## PHO81 (Phosphate system positive regulatory protein PHO81) in Saccharomyces cerevisiae

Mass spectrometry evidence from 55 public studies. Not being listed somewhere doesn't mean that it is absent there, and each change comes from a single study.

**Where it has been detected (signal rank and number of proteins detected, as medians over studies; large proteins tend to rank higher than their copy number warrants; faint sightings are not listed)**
* meiotic cells [no. 810 of 2600 (1 study)]
* cultured cells [no. 1500 of 3600 (49 studies, middle half 1000 to 2100)]

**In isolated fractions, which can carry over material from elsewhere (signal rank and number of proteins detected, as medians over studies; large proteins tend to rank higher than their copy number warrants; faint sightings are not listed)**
* cultured cells, chromatin [no. 550 of 4600 (1 study)]
* cultured cells, mitochondria [no. 540 of 4100 (1 study)]

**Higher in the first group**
* soluble fraction of Saccharomyces cerevisiae cultures; 37 °C for 30 min then recovery at 25 °C vs 25 °C: 3.1× (n=3)
* soluble fraction of Saccharomyces cerevisiae cultures; 42 °C for 30 min then recovery at 25 °C vs 25 °C: 1.9× (n=3)
* Saccharomyces cerevisiae chemostat cultures at dilution rate 0.2 per hour; nitrogen limitation (C/N 30) vs carbon limitation: 1.7× (n=2)
* Saccharomyces cerevisiae chemostat cultures at dilution rate 0.2 per hour; nitrogen limitation (C/N 50) vs carbon limitation: 1.8× (n=2)
* Saccharomyces cerevisiae chemostat cultures at dilution rate 0.2 per hour; nitrogen limitation (C/N 115) vs carbon limitation: 1.8× (n=2)
* BY4741 yeast cells; NatA knockout vs wild type, both grown on glycerol: 4.2× (n=3)
* Saccharomyces cerevisiae BY4741 cells; 2 h glycerol at 37°C vs glucose, wild type: 1.6× (n=4)
* Saccharomyces cerevisiae cells; ethanol vs glucose as carbon source, wild type: 5.5× (n=4)

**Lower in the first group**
* Saccharomyces cerevisiae W303-derived yeast cells; pho81 deletion vs wild type, both under phosphate starvation: quantified only in WT phosphate-starved (n=3)
* Saccharomyces cerevisiae W303-derived yeast cells; atg13 pho81 double deletion vs wild type, both under phosphate starvation: quantified only in WT phosphate-starved (n=3)

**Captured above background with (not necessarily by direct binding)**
* anti-FLAG pull-downs from Saccharomyces cerevisiae cells; Taf2-Flag pull-down vs untagged strain: 2.9× (n=3)
* anti-GFP pull-downs from phosphate-starved (8 h) Saccharomyces cerevisiae cells; Atg1-3GFP pull-down vs GFP alone: 4.8× (n=4)
* anti-GFP pull-downs from phosphate-starved (8 h) Saccharomyces cerevisiae cells; Atg11-3GFP pull-down vs GFP alone: 64× (n=4)
* anti-GFP pull-downs from phosphate-starved Saccharomyces cerevisiae cells; GFP-Atg11 pull-down vs GFP alone: 30× (n=4)

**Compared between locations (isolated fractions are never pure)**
* Saccharomyces cerevisiae cells expressing Elo3 bait grown in SCD complete medium; Elo3-isolated ER membranes vs whole cell lysate: 1.5× higher (n=3)
* Saccharomyces cerevisiae cells expressing Rtn1 bait grown in SCD complete medium; Rtn1-isolated ER membranes vs whole cell lysate: 1.6× higher (n=3)